# Danio rerio rela – Transcription factor p65 isoform X1

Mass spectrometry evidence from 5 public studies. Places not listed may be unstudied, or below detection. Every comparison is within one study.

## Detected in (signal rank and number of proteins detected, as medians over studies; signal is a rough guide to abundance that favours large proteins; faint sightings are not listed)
  PAC2 cells  no. 1800 of 6400 (1 study)
  sperm  no. 1800 of 4700 (1 study)
  atrium  no. 2300 of 5300 (1 study)
  ventricle  no. 2400 of 5000 (1 study)
  larval trunk  no. 2700 of 5700 (1 study)
  embryo  no. 3600 of 7700 (1 study)